== Zymomonas mobilis ZMO0251 Endoribonuclease L-PSP ==

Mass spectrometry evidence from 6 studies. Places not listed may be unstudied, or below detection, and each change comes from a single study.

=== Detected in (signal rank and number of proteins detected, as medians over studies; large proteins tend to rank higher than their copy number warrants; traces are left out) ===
• cultured cells [no. 290 of 1500 (6 studies, 230 to 540)]

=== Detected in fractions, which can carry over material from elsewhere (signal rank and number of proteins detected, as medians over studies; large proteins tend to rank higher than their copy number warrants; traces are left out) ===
• cultured cells, culture medium [no. 270 of 1200 (1 study)]

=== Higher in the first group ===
• 25% hydrolysate vs minimal medium [Zymomonas mobilis ZM4 cultures grown anaerobically]: 1.6× (n=3)
• 50% hydrolysate vs minimal medium [Zymomonas mobilis ZM4 cultures grown anaerobically]: 2.2× (n=3)
• 100% hydrolysate vs minimal medium [Zymomonas mobilis ZM4 cultures grown anaerobically]: 2.6× (n=3)